== Pseudomonas putida ftsA – Cell division protein ftsA [Q88N72] ==

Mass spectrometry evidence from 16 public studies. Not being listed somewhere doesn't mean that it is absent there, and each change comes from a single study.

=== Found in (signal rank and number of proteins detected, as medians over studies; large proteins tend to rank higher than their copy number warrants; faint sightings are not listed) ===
  cultured cells [no. 250 of 2000 (15 studies, middle half 220 to 320)]

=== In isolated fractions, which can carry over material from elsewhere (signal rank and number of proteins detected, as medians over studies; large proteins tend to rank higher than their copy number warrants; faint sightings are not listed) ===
  cultured cells, membranes [no. 110 of 2400 (1 study)]

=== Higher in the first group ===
  48 h vs 8 h in tubes, in Pseudomonas putida KT2440 engineered strain 2595: 1.6-fold (n=3)